# ACOT9 (Acyl-CoA thioesterase 9) in Equus caballus [A0A9L0S5Q0]

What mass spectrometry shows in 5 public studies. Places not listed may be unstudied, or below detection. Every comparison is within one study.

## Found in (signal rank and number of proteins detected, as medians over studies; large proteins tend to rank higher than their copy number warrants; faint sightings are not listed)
  right ventricle [rank 880 of 4600 (1 study)]
  right atrium [rank 1100 of 3900 (2 studies, 830 to 1300)]
  left ventricle [rank 1100 of 3600 (2 studies, 920 to 1300)]
  left atrium [rank 1000 of 3100 (3 studies, 860 to 1200)]
  myofibroblasts [rank 1200 of 3200 (1 study)]
  common digital extensor tendon [rank 1700 of 3800 (1 study)]
  superficial digital flexor tendon [rank 2100 of 4600 (1 study)]
  deep digital flexor tendon [rank 2100 of 3900 (1 study)]